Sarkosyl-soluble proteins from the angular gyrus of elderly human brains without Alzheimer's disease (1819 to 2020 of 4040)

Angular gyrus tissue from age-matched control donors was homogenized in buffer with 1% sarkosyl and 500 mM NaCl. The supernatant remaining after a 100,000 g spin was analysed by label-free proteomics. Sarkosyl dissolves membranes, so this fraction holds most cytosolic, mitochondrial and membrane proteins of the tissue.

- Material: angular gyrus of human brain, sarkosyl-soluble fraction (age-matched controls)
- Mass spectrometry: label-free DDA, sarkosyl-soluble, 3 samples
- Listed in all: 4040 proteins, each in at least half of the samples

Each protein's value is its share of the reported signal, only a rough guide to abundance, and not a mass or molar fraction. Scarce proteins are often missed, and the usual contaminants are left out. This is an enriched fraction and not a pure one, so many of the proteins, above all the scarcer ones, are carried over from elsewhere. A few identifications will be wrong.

- ARFGEF2 – Brefeldin A-inhibited guanine nucleotide-exchange protein 2 [Q9Y6D5] [88 ppm, known location: cytoplasm and membrane]
- ENTPD2 – Ectonucleoside triphosphate diphosphohydrolase 2 [Q9Y5L3] [88 ppm, known location: cell membrane and endoplasmic reticulum]
- PTGR1 – Prostaglandin reductase 1 [Q14914] [88 ppm, known location: cytoplasm]
- TOMM22 – Mitochondrial import receptor subunit TOM22 homolog [Q9NS69] [88 ppm, known location: mitochondrion]
- HCN1 – Potassium/sodium hyperpolarization-activated cyclic nucleotide-gated channel 1 [O60741] [88 ppm, known location: cell membrane]
- ERI3 – ERI1 exoribonuclease 3 [O43414] [88 ppm]
- ELP1 – Elongator complex protein 1 [O95163] [88 ppm, known location: cytoplasm and nucleus]
- NTRK3 – NT-3 growth factor receptor [Q16288] [88 ppm, known location: membrane]
- GRIN2B – Glutamate receptor ionotropic, NMDA 2B [Q13224] [88 ppm, known location: cell membrane and postsynaptic cell membrane]
- TRAPPC10 – Trafficking protein particle complex subunit 10 [P48553] [88 ppm, known location: Golgi]
- NUTF2 – Nuclear transport factor 2 [P61970] [88 ppm, known location: cytoplasm and cytosol]
- MAP1LC3A – Microtubule-associated protein 1 light chain 3 alpha [Q9H492] [87 ppm, known location: cytoplasmic vesicle and autophagosome membrane]
- ERMP1 – Endoplasmic reticulum metallopeptidase 1 [Q7Z2K6] [87 ppm, known location: endoplasmic reticulum]
- NUDC – Nuclear migration protein nudC [Q9Y266] [87 ppm, known location: cytoplasm and cytoskeleton]
- CRABP1 – Cellular retinoic acid-binding protein 1 [P29762] [87 ppm, known location: cytoplasm]
- SEL1L – Protein sel-1 homolog 1 [Q9UBV2] [87 ppm, known location: endoplasmic reticulum]
- MLF2 – Myeloid leukemia factor 2 [Q15773] [87 ppm, known location: cytoplasm and nucleus]
- CHID1 – Chitinase domain-containing protein 1 [Q9BWS9] [87 ppm, known location: secreted and lysosome]
- SYT12 – Synaptotagmin-12 [Q8IV01] [87 ppm, known location: cytoplasmic vesicle and secretory vesicle]
- GRM5 – Metabotropic glutamate receptor 5 [P41594] [87 ppm, known location: cell membrane]
- STK24 – Serine/threonine-protein kinase 24 [Q9Y6E0] [87 ppm, known location: cytoplasm and nucleus]
- BCKDHA – 2-oxoisovalerate dehydrogenase subunit alpha, mitochondrial [P12694] [87 ppm, known location: mitochondrion]
- NIPSNAP3A – Protein NipSnap homolog 3A [Q9UFN0] [86 ppm, known location: cytoplasm and cytosol]
- NHERF1 – Na(+)/H(+) exchange regulatory cofactor NHE-RF1 [O14745] [86 ppm, known location: cytoplasm and apical cell membrane]
- SH3BGRL3 – SH3 domain-binding glutamic acid-rich-like protein 3 [Q9H299] [86 ppm, known location: cytoplasm and cytosol]
- RPA3 – Replication protein A 14 kDa subunit [P35244] [86 ppm, known location: nucleus]
- PSMA4 – Proteasome subunit alpha type-4 [P25789] [86 ppm, known location: cytoplasm and nucleus]
- DCTN5 – Dynactin subunit 5 [Q9BTE1] [86 ppm, known location: cytoplasm and cytoskeleton]
- AQP1 – Aquaporin-1 [P29972] [86 ppm, known location: cell membrane]
- ARMT1 – Damage-control phosphatase ARMT1 [Q9H993] [86 ppm]
- DOCK4 – Dedicator of cytokinesis protein 4 [Q8N1I0] [86 ppm, known location: cell membrane and cell projection]
- PLPBP – Pyridoxal phosphate homeostasis protein [O94903] [86 ppm]
- PDE12 – 2',5'-phosphodiesterase 12 [Q6L8Q7] [86 ppm, known location: mitochondrion]
- NACA – Nascent polypeptide-associated complex subunit alpha, muscle-specific form [E9PAV3] [86 ppm, known location: cytoplasm and nucleus]
- MACROD1 – ADP-ribose glycohydrolase MACROD1 [Q9BQ69] [86 ppm, known location: nucleus]
- ABCE1 – ATP-binding cassette sub-family E member 1 [P61221] [86 ppm, known location: cytoplasm and mitochondrion]
- CAPN5 – Calpain-5 [O15484] [85 ppm]
- PLPP3 – Phospholipid phosphatase 3 [O14495] [85 ppm, known location: cell membrane and basolateral cell membrane]
- ATP6V1G1 – V-type proton ATPase subunit G 1 [O75348] [85 ppm, known location: apical cell membrane]
- ACTB – Actin, cytoplasmic 1 [P60709] [85 ppm, known location: cytoplasm and cytoskeleton]
- RABIF – Guanine nucleotide exchange factor MSS4 [P47224] [85 ppm]
- DYNLT3 – Dynein light chain Tctex-type 3 [P51808] [85 ppm, known location: nucleus and cytoplasm]
- RPS6KA2 – Ribosomal protein S6 kinase alpha-2 [Q15349] [85 ppm, known location: nucleus and cytoplasm]
- TST – Thiosulfate sulfurtransferase [Q16762] [85 ppm, known location: mitochondrion]
- SHC3 – SHC-transforming protein 3 [Q92529] [85 ppm]
- SPTA1 – Spectrin alpha chain, erythrocytic 1 [P02549] [85 ppm, known location: cytoplasm and cytoskeleton]
- ARHGEF12 – Rho guanine nucleotide exchange factor 12 [Q9NZN5] [85 ppm, known location: cytoplasm and membrane]
- AGFG1 – Arf-GAP domain and FG repeat-containing protein 1 [P52594] [85 ppm, known location: nucleus and cytoplasmic vesicle]
- SULT4A1 – Sulfotransferase 4A1 [Q9BR01] [85 ppm, known location: cytoplasm]
- MTX1 – Metaxin-1 [Q13505] [85 ppm, known location: membrane and mitochondrion]
- RNPEP – Aminopeptidase B [Q9H4A4] [85 ppm, known location: secreted]
- HNRNPA0 – Heterogeneous nuclear ribonucleoprotein A0 [Q13151] [85 ppm, known location: nucleus]
- GFM1 – Elongation factor G, mitochondrial [Q96RP9] [85 ppm, known location: mitochondrion]
- ACSL4 – Long-chain-fatty-acid--CoA ligase 4 [O60488] [84 ppm, known location: mitochondrion and peroxisome]
- BTF3 – Transcription factor BTF3 [P20290] [84 ppm, known location: cytoplasm and nucleus]
- STX7 – Syntaxin-7 [O15400] [84 ppm, known location: early endosome membrane]
- ARPC3 – Actin-related protein 2/3 complex subunit 3 [O15145] [84 ppm, known location: cytoplasm and cytoskeleton]
- COPG1 – Coatomer subunit gamma-1 [Q9Y678] [84 ppm, known location: cytoplasm and Golgi]
- LIMCH1 – LIM and calponin homology domains-containing protein 1 [Q9UPQ0] [84 ppm, known location: cytoplasm and cytoskeleton]
- EEF1E1 – Eukaryotic translation elongation factor 1 epsilon-1 [O43324] [84 ppm, known location: cytoplasm and cytosol]
- ETHE1 – Persulfide dioxygenase ETHE1, mitochondrial [O95571] [84 ppm, known location: cytoplasm and nucleus]
- EIF4G1 – Eukaryotic translation initiation factor 4 gamma 1 [Q04637] [84 ppm, known location: cytoplasm and nucleus]
- ARHGAP5 – Rho GTPase-activating protein 5 [Q13017] [84 ppm, known location: cytoplasm and cell membrane]
- JAKMIP3 – Janus kinase and microtubule-interacting protein 3 [Q5VZ66] [84 ppm, known location: Golgi]
- PLLP – Plasmolipin [Q9Y342] [84 ppm, known location: cell membrane and myelin membrane]
- PIGS – GPI-anchor transamidase component PIGS [Q96S52] [83 ppm, known location: endoplasmic reticulum]
- PALLD – Palladin [Q8WX93] [83 ppm, known location: cytoplasm and cytoskeleton]
- RRAS – Ras-related protein R-Ras [P10301] [83 ppm, known location: cell membrane]
- TUBA3E – Tubulin alpha-3E chain [Q6PEY2] [83 ppm, known location: cytoplasm and cytoskeleton]
- SLC6A11 – Sodium- and chloride-dependent GABA transporter 3 [P48066] [83 ppm, known location: cell membrane]
- OSBP – Oxysterol-binding protein 1 [P22059] [83 ppm, known location: cytoplasm and cytosol]
- ANKMY2 – Ankyrin repeat and MYND domain-containing protein 2 [Q8IV38] [83 ppm, known location: cell projection and cilium]
- PARVA – Alpha-parvin [Q9NVD7] [83 ppm, known location: cell junction and focal adhesion]
- GBE1 – 1,4-alpha-glucan-branching enzyme [Q04446] [83 ppm]
- PRPSAP2 – Phosphoribosyl pyrophosphate synthase-associated protein 2 [O60256] [83 ppm]
- MAP2K6 – Dual specificity mitogen-activated protein kinase kinase 6 [P52564] [83 ppm, known location: nucleus and cytoplasm]
- TMEM65 – Transmembrane protein 65 [Q6PI78] [83 ppm, known location: cell membrane and mitochondrion]
- CAPNS1 – Calpain small subunit 1 [P04632] [83 ppm, known location: cytoplasm and cell membrane]
- KPNA1 – Importin subunit alpha-5 [P52294] [83 ppm, known location: cytoplasm and nucleus]
- EXOC1 – Exocyst complex component 1 [Q9NV70] [82 ppm, known location: midbody and midbody ring]
- HDAC2 – Histone deacetylase 2 [Q92769] [82 ppm, known location: nucleus and cytoplasm]
- GRIA1 – Glutamate receptor 1 [P42261] [82 ppm, known location: cell membrane and endoplasmic reticulum]
- GAMT – Guanidinoacetate N-methyltransferase [Q14353] [82 ppm]
- LMAN2 – Vesicular integral-membrane protein VIP36 [Q12907] [82 ppm, known location: endoplasmic reticulum and Golgi]
- SKIC8 – Superkiller complex protein 8 [Q9GZS3] [82 ppm, known location: nucleus and cytoplasm]
- GLIPR2 – Golgi-associated plant pathogenesis-related protein 1 [Q9H4G4] [82 ppm, known location: Golgi]
- AP1S1 – AP-1 complex subunit sigma-1A [P61966] [82 ppm, known location: Golgi and cytoplasmic vesicle membrane]
- LINGO1 – Leucine-rich repeat and immunoglobulin-like domain-containing nogo receptor-interacting protein 1 [Q96FE5] [82 ppm, known location: cell membrane]
- TSFM – Elongation factor Ts, mitochondrial [P43897] [82 ppm, known location: mitochondrion]
- RAB12 – Ras-related protein Rab-12 [Q6IQ22] [82 ppm, known location: recycling endosome membrane and lysosome]
- EIF3M – Eukaryotic translation initiation factor 3 subunit M [Q7L2H7] [82 ppm, known location: cytoplasm]
- RPS10 – Small ribosomal subunit protein eS10 [P46783] [82 ppm, known location: cytoplasm and nucleus]
- NPC1 – NPC intracellular cholesterol transporter 1 [O15118] [82 ppm, known location: late endosome membrane and lysosome]
- SELENOI – Ethanolaminephosphotransferase 1 [Q9C0D9] [81 ppm, known location: endoplasmic reticulum]
- PRMT5 – Protein arginine N-methyltransferase 5 [O14744] [81 ppm, known location: cytoplasm and nucleus]
- NAA15 – N-alpha-acetyltransferase 15, NatA auxiliary subunit [Q9BXJ9] [81 ppm, known location: cytoplasm and nucleus]
- FGA – Fibrinogen alpha chain [P02671] [81 ppm, known location: secreted]
- NDUFB8 – NADH dehydrogenase [ubiquinone] 1 beta subcomplex subunit 8, mitochondrial [O95169] [81 ppm, known location: mitochondrion]
- GSTM1 – Glutathione S-transferase Mu 1 [P09488] [81 ppm, known location: cytoplasm]
- NUDT2 – Bis(5'-nucleosyl)-tetraphosphatase [asymmetrical] [P50583] [81 ppm]
- DOCK9 – Dedicator of cytokinesis protein 9 [Q9BZ29] [81 ppm, known location: endomembrane system]
- GSK3B – Glycogen synthase kinase-3 beta [P49841] [81 ppm, known location: cytoplasm and nucleus]
- GRK2 – Beta-adrenergic receptor kinase 1 [P25098] [80 ppm, known location: cytoplasm and cell membrane]
- ASMTL – Probable bifunctional dTTP/UTP pyrophosphatase/methyltransferase protein [O95671] [80 ppm]
- CADPS2 – Calcium-dependent secretion activator 2 [Q86UW7] [80 ppm, known location: cytoplasmic vesicle membrane and synapse]
- PTBP1 – Polypyrimidine tract-binding protein 1 [P26599] [80 ppm, known location: nucleus]
- SYPL1 – Synaptophysin-like protein 1 [Q16563] [80 ppm, known location: cytoplasmic vesicle membrane and melanosome]
- CNKSR2 – Connector enhancer of kinase suppressor of ras 2 [Q8WXI2] [80 ppm, known location: cytoplasm and membrane]
- TNPO3 – Transportin-3 [Q9Y5L0] [80 ppm, known location: nucleus and cytoplasm]
- RPL38 – Large ribosomal subunit protein eL38 [P63173] [80 ppm, known location: cytoplasm]
- BSCL2 – Seipin [Q96G97] [80 ppm, known location: endoplasmic reticulum and lipid droplet]
- GRIN2A – Glutamate receptor ionotropic, NMDA 2A [Q12879] [80 ppm, known location: cell projection and dendritic spine]
- WASF1 – Actin-binding protein WASF1 [Q92558] [80 ppm, known location: cytoplasm and cytoskeleton]
- AGT – Angiotensinogen [P01019] [80 ppm, known location: secreted]
- RPS23 – Small ribosomal subunit protein uS12 [P62266] [79 ppm, known location: cytoplasm and cytosol]
- D2HGDH – D-2-hydroxyglutarate dehydrogenase, mitochondrial [Q8N465] [79 ppm, known location: mitochondrion]
- NDUFAF3 – NADH dehydrogenase [ubiquinone] 1 alpha subcomplex assembly factor 3 [Q9BU61] [79 ppm, known location: nucleus and mitochondrion]
- APEH – Acylamino-acid-releasing enzyme [P13798] [79 ppm, known location: cytoplasm]
- EIF4B – Eukaryotic translation initiation factor 4B [P23588] [79 ppm]
- GAPVD1 – GTPase-activating protein and VPS9 domain-containing protein 1 [Q14C86] [79 ppm, known location: membrane and endosome]
- PGBD5 – PiggyBac transposable element-derived protein 5 [Q8N414] [79 ppm, known location: nucleus]
- NRBP2 – Nuclear receptor-binding protein 2 [Q9NSY0] [79 ppm, known location: cytoplasm]
- EIF3H – Eukaryotic translation initiation factor 3 subunit H [O15372] [79 ppm, known location: cytoplasm]
- MRPS34 – Small ribosomal subunit protein mS34 [P82930] [79 ppm, known location: mitochondrion]
- PRPSAP1 – Phosphoribosyl pyrophosphate synthase-associated protein 1 [Q14558] [79 ppm]
- MOXD1 – DBH-like monooxygenase protein 1 [Q6UVY6] [79 ppm, known location: endoplasmic reticulum]
- TPBG – Trophoblast glycoprotein [Q13641] [79 ppm, known location: cell membrane]
- LUM – Lumican [P51884] [78 ppm, known location: secreted and extracellular space]
- HECW2 – E3 ubiquitin-protein ligase HECW2 [Q9P2P5] [78 ppm, known location: cytoplasm and cytoskeleton]
- PEF1 – Peflin [Q9UBV8] [78 ppm, known location: cytoplasm and endoplasmic reticulum]
- SPG7 – Mitochondrial inner membrane m-AAA protease component paraplegin [Q9UQ90] [78 ppm, known location: mitochondrion]
- TMED10 – Transmembrane emp24 domain-containing protein 10 [P49755] [78 ppm, known location: endoplasmic reticulum and Golgi]
- MAP4 – Microtubule-associated protein 4 [P27816] [78 ppm, known location: cytoplasm and cytoskeleton]
- NDUFB7 – NADH dehydrogenase [ubiquinone] 1 beta subcomplex subunit 7 [P17568] [78 ppm, known location: mitochondrion]
- RABGGTA – Geranylgeranyl transferase type-2 subunit alpha [Q92696] [78 ppm]
- ACYP1 – Acylphosphatase-1 [P07311] [78 ppm]
- HDLBP – Vigilin [Q00341] [78 ppm, known location: cytoplasm and nucleus]
- TRAPPC5 – Trafficking protein particle complex subunit 5 [Q8IUR0] [78 ppm, known location: Golgi and endoplasmic reticulum]
- SMAP1 – Stromal membrane-associated protein 1 [Q8IYB5] [78 ppm, known location: cell membrane]
- MAP1LC3B2 – Microtubule-associated protein 1 light chain 3 beta 2 [A6NCE7] [78 ppm, known location: cytoplasmic vesicle and autophagosome membrane]
- ITCH – E3 ubiquitin-protein ligase Itchy homolog [Q96J02] [77 ppm, known location: cell membrane and cytoplasm]
- PSMA6 – Proteasome subunit alpha type-6 [P60900] [77 ppm, known location: cytoplasm and nucleus]
- CPLX2 – Complexin-2 [Q6PUV4] [77 ppm, known location: cytoplasm and cytosol]
- SNCG – Gamma-synuclein [O76070] [77 ppm, known location: cytoplasm and perinuclear region]
- PRXL2B – Prostamide/prostaglandin F synthase [Q8TBF2] [77 ppm, known location: cytoplasm and cytosol]
- TMPO – Lamina-associated polypeptide 2, isoforms beta/gamma [P42167] [77 ppm, known location: nucleus and cytoplasm]
- APOH – Beta-2-glycoprotein 1 [P02749] [77 ppm, known location: secreted]
- GBA1 – Lysosomal acid glucosylceramidase [P04062] [77 ppm, known location: lysosome]
- DLGAP3 – Disks large-associated protein 3 [O95886] [77 ppm, known location: cell membrane and postsynaptic density]
- LYPLA1 – Acyl-protein thioesterase 1 [O75608] [77 ppm, known location: cytoplasm and cell membrane]
- EIF3CL – Eukaryotic translation initiation factor 3 subunit C-like protein [B5ME19] [77 ppm, known location: cytoplasm]
- NUDT3 – Diphosphoinositol polyphosphate phosphohydrolase 1 [O95989] [77 ppm, known location: cytoplasm and nucleus]
- PNPT1 – Polyribonucleotide nucleotidyltransferase 1, mitochondrial [Q8TCS8] [77 ppm, known location: cytoplasm and mitochondrion]
- DGKZ – Diacylglycerol kinase zeta [Q13574] [76 ppm, known location: nucleus and cytoplasm]
- SNX12 – Sorting nexin-12 [Q9UMY4] [76 ppm, known location: membrane]
- EIF2AK2 – Interferon-induced, double-stranded RNA-activated protein kinase [P19525] [76 ppm, known location: cytoplasm and nucleus]
- TMEM256 – Transmembrane protein 256 [Q8N2U0] [76 ppm, known location: membrane]
- SRM – Spermidine synthase [P19623] [76 ppm]
- SEZ6L2 – Seizure 6-like protein 2 [Q6UXD5] [75 ppm, known location: cell membrane and endoplasmic reticulum]
- SLC6A7 – Sodium-dependent proline transporter [Q99884] [75 ppm, known location: synaptic cell membrane]
- MYLK – Myosin light chain kinase, smooth muscle [Q15746] [75 ppm, known location: cytoplasm and cell projection]
- UBA3 – NEDD8-activating enzyme E1 catalytic subunit [Q8TBC4] [75 ppm]
- EHD1 – EH domain-containing protein 1 [Q9H4M9] [75 ppm, known location: recycling endosome membrane and early endosome membrane]
- CSNK2A2 – Casein kinase II subunit alpha' [P19784] [75 ppm, known location: nucleus and cytoplasm]
- SLC25A13 – Electrogenic aspartate/glutamate antiporter SLC25A13, mitochondrial [Q9UJS0] [75 ppm, known location: mitochondrion]
- ASPH – Aspartyl/asparaginyl beta-hydroxylase [Q12797] [75 ppm, known location: endoplasmic reticulum and sarcoplasmic reticulum membrane]
- GCN1 – Stalled ribosome sensor GCN1 [Q92616] [75 ppm, known location: cytoplasm]
- SPATA2 – Spermatogenesis-associated protein 2 [Q9UM82] [75 ppm, known location: cytoplasm and nucleus]
- CCDC6 – Coiled-coil domain-containing protein 6 [Q16204] [75 ppm, known location: cytoplasm and cytoskeleton]
- FAM120B – Constitutive coactivator of peroxisome proliferator-activated receptor gamma [Q96EK7] [75 ppm, known location: nucleus]
- FAF1 – FAS-associated factor 1 [Q9UNN5] [75 ppm, known location: nucleus]
- COMTD1 – Catechol O-methyltransferase domain-containing protein 1 [Q86VU5] [75 ppm, known location: membrane]
- FAU – Ubiquitin-like FUBI-ribosomal protein eS30 fusion protein [P62861] [74 ppm, known location: cytoplasm and nucleus]
- APEX1 – DNA repair nuclease/redox regulator APEX1 [P27695] [74 ppm, known location: nucleus and nucleolus]
- SAR1B – Small COPII coat GTPase SAR1B [Q9Y6B6] [74 ppm, known location: endoplasmic reticulum and Golgi]
- RGS7BP – Regulator of G-protein signaling 7-binding protein [Q6MZT1] [74 ppm, known location: nucleus and cytoplasm]
- ADSS2 – Adenylosuccinate synthetase isozyme 2 [P30520] [74 ppm, known location: cytoplasm and mitochondrion]
- CLTA – Clathrin light chain A [P09496] [74 ppm, known location: cytoplasmic vesicle membrane and membrane]
- CLTCL1 – Clathrin heavy chain 2 [P53675] [74 ppm, known location: cytoplasmic vesicle membrane and membrane]
- CPNE4 – Copine-4 [Q96A23] [74 ppm]
- CNTNAP5 – Contactin-associated protein-like 5 [Q8WYK1] [74 ppm, known location: membrane]
- DMXL1 – DmX-like protein 1 [Q9Y485] [74 ppm]
- PRKACA – cAMP-dependent protein kinase catalytic subunit alpha [P17612] [74 ppm, known location: cytoplasm and cell membrane]
- EEF1B2 – Elongation factor 1-beta [P24534] [74 ppm]
- DARS2 – Aspartate--tRNA ligase, mitochondrial [Q6PI48] [74 ppm, known location: mitochondrion]
- GNA11 – Guanine nucleotide-binding protein subunit alpha-11 [P29992] [74 ppm, known location: cell membrane and cytoplasm]
- GABRB2 – Gamma-aminobutyric acid receptor subunit beta-2 [P47870] [74 ppm, known location: postsynaptic cell membrane and cell membrane]
- SORL1 – Sortilin-related receptor [Q92673] [73 ppm, known location: Golgi and endosome membrane]
- ITGA6 – Integrin alpha-6 [P23229] [73 ppm, known location: cell membrane]
- HSD17B11 – Estradiol 17-beta-dehydrogenase 11 [Q8NBQ5] [73 ppm, known location: endoplasmic reticulum and lipid droplet]
- FAM171B – Protein FAM171B [Q6P995] [73 ppm, known location: cytoplasmic granule and membrane]
- P2RX7 – P2X purinoceptor 7 [Q99572] [73 ppm, known location: cell membrane]
- ACP2 – Lysosomal acid phosphatase [P11117] [73 ppm, known location: lysosome]
- RPL36AL – Ribosomal protein eL42-like [Q969Q0] [73 ppm, known location: cytoplasm]
- LARP1 – La-related protein 1 [Q6PKG0] [73 ppm, known location: cytoplasm and cytoplasmic granule]
- GABRG2 – Gamma-aminobutyric acid receptor subunit gamma-2 [P18507] [73 ppm, known location: postsynaptic cell membrane and cell membrane]
- FAM171A2 – Protein FAM171A2 [A8MVW0] [72 ppm, known location: membrane]
- RAC3 – Ras-related C3 botulinum toxin substrate 3 [P60763] [72 ppm, known location: cytoplasm and endomembrane system]
- SEC24B – Protein transport protein Sec24B [O95487] [72 ppm, known location: cytoplasmic vesicle and copii-coated vesicle membrane]
- TIMM44 – Mitochondrial import inner membrane translocase subunit TIM44 [O43615] [72 ppm, known location: mitochondrion]
- LPCAT1 – Lysophosphatidylcholine acyltransferase 1 [Q8NF37] [72 ppm, known location: endoplasmic reticulum and Golgi]
- UBA2 – SUMO-activating enzyme subunit 2 [Q9UBT2] [72 ppm, known location: cytoplasm and nucleus]